Title: Gallus gallus Uncharacterized protein (PLVAP)

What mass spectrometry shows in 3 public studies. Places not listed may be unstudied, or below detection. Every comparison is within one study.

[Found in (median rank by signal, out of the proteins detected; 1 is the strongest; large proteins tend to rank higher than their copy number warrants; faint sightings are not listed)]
  bursa of Fabricius (Gallus gallus with Reticuloendotheliosis virus) | #980 of 5600 (1 study)

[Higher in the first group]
  day 15 vs day 1 of chondrogenic culture [chondrogenic micromass cultures from chicken embryonic limb bud chondroprogenitor cells]: 4.4× (n=3)
  day 6 vs day 1 of chondrogenic culture [chondrogenic micromass cultures from chicken embryonic limb bud chondroprogenitor cells]: 2.5× (n=3)

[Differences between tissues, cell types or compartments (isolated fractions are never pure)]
  migrasomes (collagen) vs cell body [Gallus gallus embryo cells]: 3.2× higher (n=3)
  migrasomes (trypsin) vs cell body [Gallus gallus embryo cells]: 2.4× higher (n=2)